# Trafficking protein particle complex subunit 12 (TRAPPC12), Gallus gallus

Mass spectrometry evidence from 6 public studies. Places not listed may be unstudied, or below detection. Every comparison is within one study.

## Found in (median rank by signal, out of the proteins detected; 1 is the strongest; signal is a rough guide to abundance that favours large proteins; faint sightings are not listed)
DT40 cells	rank 2400 of 6100 (1 study)
bursa of Fabricius (Gallus gallus with Reticuloendotheliosis virus)	rank 3000 of 5600 (1 study)
brain	rank 3300 of 6300 (1 study)
midbrain	rank 3500 of 5800 (1 study)
liver	rank 3500 of 5300 (1 study)
chondrogenic micromass culture	rank 3900 of 5900 (1 study)